== Histone-lysine N-methyltransferase SETD7 (SETD7), Chlorocebus sabaeus ==

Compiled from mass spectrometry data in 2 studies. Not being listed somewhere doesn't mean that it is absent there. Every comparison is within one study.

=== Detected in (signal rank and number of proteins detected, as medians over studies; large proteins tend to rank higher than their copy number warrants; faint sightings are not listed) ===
Vero E6 cells (Chlorocebus sabaeus with Severe acute respiratory syndrome coronavirus 2): #3500 of 6100 (1 study)
Vero E6 cells: #3700 of 6100 (1 study)
COS-7 cells: #4900 of 7900 (1 study)